## ZEAMMB73_Zm00001d002853 (Putative beta-D-xylosidase 6) in Zea mays [A0A1D6E4T9]

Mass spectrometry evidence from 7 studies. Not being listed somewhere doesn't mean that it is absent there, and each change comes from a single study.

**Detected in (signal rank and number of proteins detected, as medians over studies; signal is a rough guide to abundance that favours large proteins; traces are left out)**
* root (Zea mays with Herbaspirillum seropedicae)	no. 360 of 1000 (1 study)
* leaf	no. 810 of 1600 (2 studies, 720 to 900)
* root	no. 660 of 1000 (5 studies, 610 to 1800)

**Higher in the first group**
* live vs autoclaved Andropogon inoculum, both under drought — roots of greenhouse-grown maize plants inoculated with Andropogon virginicus soil rhizobiota — 1.6-fold (n=3)
* live vs autoclaved Andropogon inoculum, both under ambient moisture — roots of greenhouse-grown maize plants inoculated with Andropogon virginicus soil rhizobiota — 1.8-fold (n=3)

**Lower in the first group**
* PEG osmotic stress vs control in sensitive line — leaves of popcorn maize seedlings of the osmotic-sensitive inbred line 1877-3 — 2.3-fold (n=3)